# SAC1 (Phosphatidylinositol-3-phosphatase), Candida albicans

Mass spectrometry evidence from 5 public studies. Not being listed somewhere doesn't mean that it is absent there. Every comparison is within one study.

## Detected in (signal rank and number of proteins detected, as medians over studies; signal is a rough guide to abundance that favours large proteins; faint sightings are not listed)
  cultured cells [rank 1500 of 3600 (3 studies, 1400 to 1600)]
  bone marrow-derived macrophages (Mus musculus with Candida albicans) [rank 3800 of 9300 (1 study)]

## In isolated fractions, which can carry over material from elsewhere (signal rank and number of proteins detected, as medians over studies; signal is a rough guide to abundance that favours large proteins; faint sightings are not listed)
  cultured cells, mitochondria [rank 460 of 2000 (1 study)]